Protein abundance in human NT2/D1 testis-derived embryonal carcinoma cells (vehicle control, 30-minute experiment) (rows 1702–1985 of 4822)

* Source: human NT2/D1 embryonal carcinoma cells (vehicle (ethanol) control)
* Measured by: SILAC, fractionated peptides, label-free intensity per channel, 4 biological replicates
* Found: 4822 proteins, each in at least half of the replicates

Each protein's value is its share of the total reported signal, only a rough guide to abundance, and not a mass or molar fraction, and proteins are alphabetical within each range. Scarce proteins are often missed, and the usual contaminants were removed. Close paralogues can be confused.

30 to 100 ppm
{"Gene": "AASDHPPT", "Protein": "L-aminoadipate-semialdehyde dehydrogenase-phosphopantetheinyl transferase"}
{"Gene": "AATF", "Protein": "Protein AATF"}
{"Gene": "ABI1", "Protein": "Abl interactor 1"}
{"Gene": "ADAM10", "Protein": "Disintegrin and metalloproteinase domain-containing protein 10"}
{"Gene": "ALDH16A1", "Protein": "Aldehyde dehydrogenase family 16 member A1"}
{"Gene": "ALDH18A1", "Protein": "Delta-1-pyrroline-5-carboxylate synthase"}
{"Gene": "ANAPC1", "Protein": "Anaphase-promoting complex subunit 1"}
{"Gene": "ANKHD1", "Protein": "Ankyrin repeat and KH domain-containing protein 1"}
{"Gene": "AP1S2", "Protein": "AP-1 complex subunit sigma-2"}
{"Gene": "APOO", "Protein": "MICOS complex subunit MIC26"}
{"Gene": "ARFGAP1", "Protein": "ADP-ribosylation factor GTPase-activating protein 1"}
{"Gene": "ARFIP2", "Protein": "Arfaptin-2"}
{"Gene": "ARGLU1", "Protein": "Arginine and glutamate-rich protein 1"}
{"Gene": "ARHGAP36", "Protein": "Rho GTPase-activating protein 36"}
{"Gene": "ARHGEF7", "Protein": "Rho guanine nucleotide exchange factor 7"}
{"Gene": "ARIH1", "Protein": "E3 ubiquitin-protein ligase ARIH1"}
{"Gene": "ARL2", "Protein": "ADP-ribosylation factor-like protein 2"}
{"Gene": "ARMC6", "Protein": "Armadillo repeat-containing protein 6"}
{"Gene": "ARRB2", "Protein": "Beta-arrestin-2"}
{"Gene": "ASMTL", "Protein": "Probable bifunctional dTTP/UTP pyrophosphatase/methyltransferase protein"}
{"Gene": "ATL2", "Protein": "Atlastin-2"}
{"Gene": "ATP6V1E1", "Protein": "V-type proton ATPase subunit E 1"}
{"Gene": "ATP6V1H", "Protein": "V-type proton ATPase subunit H"}
{"Gene": "ATPAF1", "Protein": "ATP synthase mitochondrial F1 complex assembly factor 1"}
{"Gene": "BAX", "Protein": "Apoptosis regulator BAX"}
{"Gene": "BCAR1", "Protein": "Breast cancer anti-estrogen resistance protein 1"}
{"Gene": "BCCIP", "Protein": "BRCA2 and CDKN1A-interacting protein"}
{"Gene": "BIRC6", "Protein": "Dual E2 ubiquitin-conjugating enzyme/E3 ubiquitin-protein ligase BIRC6"}
{"Gene": "BRK1", "Protein": "Protein BRICK1"}
{"Gene": "BUB1B", "Protein": "Mitotic checkpoint serine/threonine-protein kinase BUB1 beta"}
{"Gene": "BYSL", "Protein": "Bystin"}
{"Gene": "C2CD5", "Protein": "C2 domain-containing protein 5"}
{"Gene": "CACNA2D2", "Protein": "Voltage-dependent calcium channel subunit alpha-2/delta-2"}
{"Gene": "CAPG", "Protein": "Macrophage-capping protein"}
{"Gene": "CAPN2", "Protein": "Calpain-2 catalytic subunit"}
{"Gene": "CASK", "Protein": "Peripheral plasma membrane protein CASK"}
{"Gene": "CCS", "Protein": "Copper chaperone for superoxide dismutase"}
{"Gene": "CD276", "Protein": "CD276 antigen"}
{"Gene": "CDC123", "Protein": "Translation initiation factor eIF2 assembly protein"}
{"Gene": "CDC20", "Protein": "Cell division cycle protein 20 homolog"}
{"Gene": "CDK11A/CDK11B", "Protein": "Cyclin-dependent kinase 11A"}
{"Gene": "CERT1", "Protein": "Ceramide transfer protein"}
{"Gene": "CHAMP1", "Protein": "Chromosome alignment-maintaining phosphoprotein 1"}
{"Gene": "CHD1L", "Protein": "Chromodomain-helicase-DNA-binding protein 1-like"}
{"Gene": "CLIP4", "Protein": "CAP-Gly domain-containing linker protein 4"}
{"Gene": "CLPB", "Protein": "Mitochondrial disaggregase"}
{"Gene": "CMPK1", "Protein": "UMP-CMP kinase"}
{"Gene": "CNPY3", "Protein": "Protein canopy homolog 3"}
{"Gene": "CNPY4", "Protein": "Protein canopy homolog 4"}
{"Gene": "COPS6", "Protein": "COP9 signalosome complex subunit 6"}
{"Gene": "COX17", "Protein": "Cytochrome c oxidase copper chaperone"}
{"Gene": "CPSF2", "Protein": "Cleavage and polyadenylation specificity factor subunit 2"}
{"Gene": "CPSF4", "Protein": "Cleavage and polyadenylation specificity factor subunit 4"}
{"Gene": "CTNNBL1", "Protein": "Beta-catenin-like protein 1"}
{"Gene": "CUL4A", "Protein": "Cullin-4A"}
{"Gene": "DCAF7", "Protein": "DDB1- and CUL4-associated factor 7"}
{"Gene": "DCP1B", "Protein": "mRNA-decapping enzyme 1B"}
{"Gene": "DCXR", "Protein": "L-xylulose reductase"}
{"Gene": "DDX27", "Protein": "Probable ATP-dependent RNA helicase DDX27"}
{"Gene": "DDX39A", "Protein": "ATP-dependent RNA helicase DDX39A"}
{"Gene": "DHPS", "Protein": "Deoxyhypusine synthase"}
{"Gene": "DLGAP5", "Protein": "Disks large-associated protein 5"}
{"Gene": "DNPEP", "Protein": "Aspartyl aminopeptidase"}
{"Gene": "DOCK7", "Protein": "Dedicator of cytokinesis protein 7"}
{"Gene": "DPH5", "Protein": "Diphthine methyl ester synthase"}
{"Gene": "DPM1", "Protein": "Dolichol-phosphate mannosyltransferase subunit 1"}
{"Gene": "DYNLT1", "Protein": "Dynein light chain Tctex-type 1"}
{"Gene": "EEF1E1", "Protein": "Eukaryotic translation elongation factor 1 epsilon-1"}
{"Gene": "EHD1", "Protein": "EH domain-containing protein 1"}
{"Gene": "EIF1B", "Protein": "Eukaryotic translation initiation factor 1b"}
{"Gene": "EIF2B3", "Protein": "Translation initiation factor eIF2B subunit gamma"}
{"Gene": "EIF2B4", "Protein": "Translation initiation factor eIF2B subunit delta"}
{"Gene": "EIF2B5", "Protein": "Translation initiation factor eIF2B subunit epsilon"}
{"Gene": "ELP2", "Protein": "Elongator complex protein 2"}
{"Gene": "ELP3", "Protein": "Elongator complex protein 3"}
{"Gene": "EMC2", "Protein": "ER membrane protein complex subunit 2"}
{"Gene": "EPHA1", "Protein": "Ephrin type-A receptor 1"}
{"Gene": "EPPK1", "Protein": "Epiplakin"}
{"Gene": "ETNK1", "Protein": "Ethanolamine kinase 1"}
{"Gene": "FADD", "Protein": "FAS-associated death domain protein"}
{"Gene": "FAF2", "Protein": "FAS-associated factor 2"}
{"Gene": "FBXL18", "Protein": "F-box/LRR-repeat protein 18"}
{"Gene": "FBXO36", "Protein": "F-box only protein 36"}
{"Gene": "FCRL2/PORCN", "Protein": "Fc receptor-like protein 2"}
{"Gene": "FHL2", "Protein": "Four and a half LIM domains protein 2"}
{"Gene": "FLOT1", "Protein": "Flotillin-1"}
{"Gene": "FXR2", "Protein": "RNA-binding protein FXR2"}
{"Gene": "GCLM", "Protein": "Glutamate--cysteine ligase regulatory subunit"}
{"Gene": "GLA", "Protein": "Alpha-galactosidase A"}
{"Gene": "GMPPA", "Protein": "Mannose-1-phosphate guanylyltransferase regulatory subunit alpha"}
{"Gene": "GNAS", "Protein": "Guanine nucleotide-binding protein G(s) subunit alpha isoforms short"}
{"Gene": "GNPNAT1", "Protein": "Glucosamine 6-phosphate N-acetyltransferase"}
{"Gene": "GPKOW", "Protein": "G-patch domain and KOW motifs-containing protein"}
{"Gene": "GSK3B", "Protein": "Glycogen synthase kinase-3 beta"}
{"Gene": "GTDC1", "Protein": "tRNA-queuosine alpha-mannosyltransferase"}
{"Gene": "GTF2E1", "Protein": "General transcription factor IIE subunit 1"}
{"Gene": "GTF3C5", "Protein": "General transcription factor 3C polypeptide 5"}
{"Gene": "GTPBP4", "Protein": "GTP-binding protein 4"}
{"Gene": "HDAC1", "Protein": "Histone deacetylase 1"}
{"Gene": "HDHD5", "Protein": "Haloacid dehalogenase-like hydrolase domain-containing 5"}
{"Gene": "HIP1", "Protein": "Huntingtin-interacting protein 1"}
{"Gene": "HNRNPH2", "Protein": "Heterogeneous nuclear ribonucleoprotein H2"}
{"Gene": "HS1BP3", "Protein": "HCLS1-binding protein 3"}
{"Gene": "HSPA2", "Protein": "Heat shock-related 70 kDa protein 2"}
{"Gene": "HTT", "Protein": "Huntingtin"}
{"Gene": "IGSF8", "Protein": "Immunoglobulin superfamily member 8"}
{"Gene": "ILK", "Protein": "Scaffold protein ILK"}
{"Gene": "INTS6L", "Protein": "Integrator complex subunit 6-like"}
{"Gene": "IPO11", "Protein": "Importin-11"}
{"Gene": "IRF2BPL", "Protein": "Probable E3 ubiquitin-protein ligase IRF2BPL"}
{"Gene": "ITM2B", "Protein": "Integral membrane protein 2B"}
{"Gene": "ITPA", "Protein": "Inosine triphosphate pyrophosphatase"}
{"Gene": "IVNS1ABP", "Protein": "Influenza virus NS1A-binding protein"}
{"Gene": "IWS1", "Protein": "Protein IWS1 homolog"}
{"Gene": "KIF21A", "Protein": "Kinesin-like protein KIF21A"}
{"Gene": "KIF5C", "Protein": "Kinesin heavy chain isoform 5C"}
{"Gene": "KIFC1", "Protein": "Kinesin-like protein KIFC1"}
{"Gene": "KMT2A", "Protein": "Histone-lysine N-methyltransferase 2A"}
{"Gene": "L1RE1", "Protein": "LINE-1 retrotransposable element ORF1 protein"}
{"Gene": "LAMP2", "Protein": "Lysosome-associated membrane glycoprotein 2"}
{"Gene": "LAMTOR1", "Protein": "Ragulator complex protein LAMTOR1"}
{"Gene": "LANCL1", "Protein": "Glutathione S-transferase LANCL1"}
{"Gene": "LARP4", "Protein": "La-related protein 4"}
{"Gene": "LMNB1", "Protein": "Lamin-B1"}
{"Gene": "LMNB2", "Protein": "Lamin-B2"}
{"Gene": "LSM1", "Protein": "U6 snRNA-associated Sm-like protein LSm1"}
{"Gene": "LSM14B", "Protein": "Protein LSM14 homolog B"}
{"Gene": "MAP2K1", "Protein": "Dual specificity mitogen-activated protein kinase kinase 1"}
{"Gene": "MBD3", "Protein": "Methyl-CpG-binding domain protein 3"}
{"Gene": "MCMBP", "Protein": "Mini-chromosome maintenance complex-binding protein"}
{"Gene": "MEIG1", "Protein": "Meiosis expressed gene 1 protein homolog"}
{"Gene": "METTL1", "Protein": "tRNA (guanine-N(7)-)-methyltransferase"}
{"Gene": "MIA3", "Protein": "Transport and Golgi organization protein 1 homolog"}
{"Gene": "MKLN1", "Protein": "Muskelin"}
{"Gene": "MR1/IL37", "Protein": "Major histocompatibility complex class I-related protein 1"}
{"Gene": "MTX1", "Protein": "Metaxin-1"}
{"Gene": "MTX2", "Protein": "Metaxin-2"}
{"Gene": "MYCBP", "Protein": "c-Myc-binding protein"}
{"Gene": "MYEF2", "Protein": "Myelin expression factor 2"}
{"Gene": "NAV1", "Protein": "Neuron navigator 1"}
{"Gene": "NCOA5", "Protein": "Nuclear receptor coactivator 5"}
{"Gene": "NDUFA5", "Protein": "NADH dehydrogenase [ubiquinone] 1 alpha subcomplex subunit 5"}
{"Gene": "NDUFA8", "Protein": "NADH dehydrogenase [ubiquinone] 1 alpha subcomplex subunit 8"}
{"Gene": "NDUFS5", "Protein": "NADH dehydrogenase [ubiquinone] iron-sulfur protein 5"}
{"Gene": "NFYC/LRP1B", "Protein": "Nuclear transcription factor Y subunit gamma"}
{"Gene": "NLRC3/STIL/LBX1", "Protein": "NLR family CARD domain-containing protein 3"}
{"Gene": "NMT1", "Protein": "Glycylpeptide N-tetradecanoyltransferase 1"}
{"Gene": "NOC4L", "Protein": "Nucleolar complex protein 4 homolog"}
{"Gene": "NOP14", "Protein": "Nucleolar protein 14"}
{"Gene": "NOP53", "Protein": "Ribosome biogenesis protein NOP53"}
{"Gene": "NPM3", "Protein": "Nucleoplasmin-3"}
{"Gene": "NSF", "Protein": "Vesicle-fusing ATPase"}
{"Gene": "NTMT1", "Protein": "N-terminal Xaa-Pro-Lys N-methyltransferase 1"}
{"Gene": "NUCB1", "Protein": "Nucleobindin-1"}
{"Gene": "NUDCD3", "Protein": "NudC domain-containing protein 3"}
{"Gene": "NUP188", "Protein": "Nucleoporin NUP188"}
{"Gene": "NUP37", "Protein": "Nucleoporin Nup37"}
{"Gene": "NUP43", "Protein": "Nucleoporin Nup43"}
{"Gene": "NUP50", "Protein": "Nuclear pore complex protein Nup50"}
{"Gene": "NUP54", "Protein": "Nucleoporin p54"}
{"Gene": "NXF1", "Protein": "Nuclear RNA export factor 1"}
{"Gene": "ORC3", "Protein": "Origin recognition complex subunit 3"}
{"Gene": "PAXBP1", "Protein": "PAX3- and PAX7-binding protein 1"}
{"Gene": "PBRM1", "Protein": "Protein polybromo-1"}
{"Gene": "PCYOX1", "Protein": "Prenylcysteine oxidase 1"}
{"Gene": "PCYT1B", "Protein": "Choline-phosphate cytidylyltransferase B"}
{"Gene": "PDCD10", "Protein": "Programmed cell death protein 10"}
{"Gene": "PDLIM7", "Protein": "PDZ and LIM domain protein 7"}
{"Gene": "PIN1", "Protein": "Peptidyl-prolyl cis-trans isomerase NIMA-interacting 1"}
{"Gene": "PITPNA", "Protein": "Phosphatidylinositol transfer protein alpha isoform"}
{"Gene": "POLA1", "Protein": "DNA polymerase alpha catalytic subunit"}
{"Gene": "POLA2", "Protein": "DNA polymerase alpha subunit B"}
{"Gene": "POLE3", "Protein": "DNA polymerase epsilon subunit 3"}
{"Gene": "POLR1C", "Protein": "DNA-directed RNA polymerases I and III subunit RPAC1"}
{"Gene": "POLR1G", "Protein": "DNA-directed RNA polymerase I subunit RPA34"}
{"Gene": "PPFIBP1", "Protein": "Liprin-beta-1"}
{"Gene": "PPIH", "Protein": "Peptidyl-prolyl cis-trans isomerase H"}
{"Gene": "PPP1R2B/PPP1R2", "Protein": "Protein phosphatase inhibitor 2 family member B"}
{"Gene": "PPP2R5E", "Protein": "Serine/threonine-protein phosphatase 2A 56 kDa regulatory subunit epsilon isoform"}
{"Gene": "PPP4R1", "Protein": "Serine/threonine-protein phosphatase 4 regulatory subunit 1"}
{"Gene": "PRKCI", "Protein": "Protein kinase C iota type"}
{"Gene": "PRMT3", "Protein": "Protein arginine N-methyltransferase 3"}
{"Gene": "PRPF31", "Protein": "U4/U6 small nuclear ribonucleoprotein Prp31"}
{"Gene": "PSME4", "Protein": "Proteasome activator complex subunit 4"}
{"Gene": "PSMG1", "Protein": "Proteasome assembly chaperone 1"}
{"Gene": "PTK2", "Protein": "Focal adhesion kinase 1"}
{"Gene": "PTPN1", "Protein": "Tyrosine-protein phosphatase non-receptor type 1"}
{"Gene": "PYCR2", "Protein": "Pyrroline-5-carboxylate reductase 2"}
{"Gene": "QTRT1", "Protein": "Queuine tRNA-ribosyltransferase catalytic subunit 1"}
{"Gene": "QTRT2", "Protein": "Queuine tRNA-ribosyltransferase accessory subunit 2"}
{"Gene": "RAB1A", "Protein": "Ras-related protein Rab-1A"}
{"Gene": "RAB35", "Protein": "Ras-related protein Rab-35"}
{"Gene": "RAB3GAP1", "Protein": "Rab3 GTPase-activating protein catalytic subunit"}
{"Gene": "RAB8A", "Protein": "Ras-related protein Rab-8A"}
{"Gene": "RAD21", "Protein": "Double-strand-break repair protein rad21 homolog"}
{"Gene": "RAE1", "Protein": "mRNA export factor RAE1"}
{"Gene": "RBBP5", "Protein": "Retinoblastoma-binding protein 5"}
{"Gene": "RBM15", "Protein": "RNA-binding protein 15"}
{"Gene": "RBM17", "Protein": "Splicing factor 45"}
{"Gene": "RBM26", "Protein": "RNA-binding protein 26"}
{"Gene": "RCOR2", "Protein": "REST corepressor 2"}
{"Gene": "RFC3", "Protein": "Replication factor C subunit 3"}
{"Gene": "RFC5", "Protein": "Replication factor C subunit 5"}
{"Gene": "RGS12", "Protein": "Regulator of G-protein signaling 12"}
{"Gene": "RHOT2", "Protein": "Mitochondrial Rho GTPase 2"}
{"Gene": "RIDA", "Protein": "2-iminobutanoate/2-iminopropanoate deaminase"}
{"Gene": "RNF2", "Protein": "E3 ubiquitin-protein ligase RING2"}
{"Gene": "RNF40", "Protein": "E3 ubiquitin-protein ligase BRE1B"}
{"Gene": "RPAP1", "Protein": "RNA polymerase II-associated protein 1"}
{"Gene": "RPE", "Protein": "Ribulose-phosphate 3-epimerase"}
{"Gene": "RRP1", "Protein": "Ribosomal RNA processing protein 1 homolog A"}
{"Gene": "RSU1", "Protein": "Ras suppressor protein 1"}
{"Gene": "RTF1", "Protein": "RNA polymerase-associated protein RTF1 homolog"}
{"Gene": "RTKN", "Protein": "Rhotekin"}
{"Gene": "SACM1L", "Protein": "Phosphatidylinositol-3-phosphatase SAC1"}
{"Gene": "SALL2", "Protein": "Sal-like protein 2"}
{"Gene": "SCD", "Protein": "Stearoyl-CoA desaturase"}
{"Gene": "SEC23A", "Protein": "Protein transport protein Sec23A"}
{"Gene": "SEC23IP", "Protein": "SEC23-interacting protein"}
{"Gene": "SEC24A", "Protein": "Protein transport protein Sec24A"}
{"Gene": "SEC24D", "Protein": "Protein transport protein Sec24D"}
{"Gene": "SH3GLB1", "Protein": "Endophilin-B1"}
{"Gene": "SLC25A11", "Protein": "Mitochondrial 2-oxoglutarate/malate carrier protein"}
{"Gene": "SLC25A22", "Protein": "Mitochondrial glutamate carrier 1"}
{"Gene": "SLC38A2", "Protein": "Sodium-coupled neutral amino acid symporter 2"}
{"Gene": "SLC39A14", "Protein": "Metal cation symporter ZIP14"}
{"Gene": "SMNDC1", "Protein": "Survival of motor neuron-related-splicing factor 30"}
{"Gene": "SMPD4", "Protein": "Sphingomyelin phosphodiesterase 4"}
{"Gene": "SNW1", "Protein": "SNW domain-containing protein 1"}
{"Gene": "SNX3", "Protein": "Sorting nexin-3"}
{"Gene": "SPAG7", "Protein": "Sperm-associated antigen 7"}
{"Gene": "SPART", "Protein": "Spartin"}
{"Gene": "SPCS2", "Protein": "Signal peptidase complex subunit 2"}
{"Gene": "SPIN1", "Protein": "Spindlin-1"}
{"Gene": "STRN", "Protein": "Striatin"}
{"Gene": "STX3", "Protein": "Syntaxin-3"}
{"Gene": "STXBP2", "Protein": "Syntaxin-binding protein 2"}
{"Gene": "SWAP70", "Protein": "Switch-associated protein 70"}
{"Gene": "SYF2/MYT1L", "Protein": "Pre-mRNA-splicing factor SYF2"}
{"Gene": "TAB1", "Protein": "TGF-beta-activated kinase 1 and MAP3K7-binding protein 1"}
{"Gene": "TAGLN", "Protein": "Transgelin"}
{"Gene": "TATDN1", "Protein": "Deoxyribonuclease TATDN1"}
{"Gene": "TBC1D13", "Protein": "TBC1 domain family member 13"}
{"Gene": "TCF7L2", "Protein": "Transcription factor 7-like 2"}
{"Gene": "TDRD7", "Protein": "Tudor domain-containing protein 7"}
{"Gene": "TES", "Protein": "Testin"}
{"Gene": "THYN1", "Protein": "Thymocyte nuclear protein 1"}
{"Gene": "TIMELESS", "Protein": "Protein timeless homolog"}
{"Gene": "TIMM13", "Protein": "Mitochondrial import inner membrane translocase subunit Tim13"}
{"Gene": "TJP1", "Protein": "Tight junction protein 1"}
{"Gene": "TKFC", "Protein": "Triokinase/FMN cyclase"}
{"Gene": "TMEM263/ZNF202", "Protein": "Transmembrane protein 263"}
{"Gene": "TP53RK", "Protein": "EKC/KEOPS complex subunit TP53RK"}
{"Gene": "TRAPPC3", "Protein": "Trafficking protein particle complex subunit 3"}
{"Gene": "TRIP11", "Protein": "Thyroid receptor-interacting protein 11"}
{"Gene": "TSC2", "Protein": "Tuberin"}
{"Gene": "TTC39B/BOC", "Protein": "Tetratricopeptide repeat protein 39B"}
{"Gene": "TTI1", "Protein": "TELO2-interacting protein 1 homolog"}
{"Gene": "TYMS", "Protein": "Thymidylate synthase"}
{"Gene": "UBE2Q1", "Protein": "Ubiquitin-conjugating enzyme E2 Q1"}
{"Gene": "UBE2T", "Protein": "Ubiquitin-conjugating enzyme E2 T"}
{"Gene": "UCHL3", "Protein": "Ubiquitin carboxyl-terminal hydrolase isozyme L3"}
{"Gene": "UCK2", "Protein": "Uridine-cytidine kinase 2"}
{"Gene": "UFC1", "Protein": "Ubiquitin-fold modifier-conjugating enzyme 1"}
{"Gene": "UFD1", "Protein": "Ubiquitin recognition factor in ER-associated degradation protein 1"}
{"Gene": "UNC119B", "Protein": "Protein unc-119 homolog B"}
{"Gene": "UQCR10", "Protein": "Cytochrome b-c1 complex subunit 9"}
{"Gene": "UQCRB", "Protein": "Cytochrome b-c1 complex subunit 7"}
{"Gene": "UTP14A", "Protein": "U3 small nucleolar RNA-associated protein 14 homolog A"}
{"Gene": "VAT1L", "Protein": "Synaptic vesicle membrane protein VAT-1 homolog-like"}
{"Gene": "VAV3/LDAF1", "Protein": "Guanine nucleotide exchange factor VAV3"}
{"Gene": "VPS26A", "Protein": "Vacuolar protein sorting-associated protein 26A"}
{"Gene": "VPS29", "Protein": "Vacuolar protein sorting-associated protein 29"}
{"Gene": "VPS4A", "Protein": "Vacuolar protein sorting-associated protein 4A"}
{"Gene": "WDR3", "Protein": "WD repeat-containing protein 3"}
{"Gene": "WDR44", "Protein": "WD repeat-containing protein 44"}
{"Gene": "WDR82", "Protein": "WD repeat-containing protein 82"}
{"Gene": "ZCCHC8", "Protein": "Zinc finger CCHC domain-containing protein 8"}
{"Gene": "ZMPSTE24", "Protein": "CAAX prenyl protease 1 homolog"}
{"Gene": "ZMYND8", "Protein": "MYND-type zinc finger-containing chromatin reader ZMYND8"}
{"Gene": "ZNF281", "Protein": "Zinc finger protein 281"}
{"Gene": "ZNF326", "Protein": "DBIRD complex subunit ZNF326"}
{"Gene": "ZNF483", "Protein": "Zinc finger protein 483"}
{"Gene": "ZSCAN29/SPPL3/RNF13", "Protein": "Zinc finger and SCAN domain-containing protein 29"}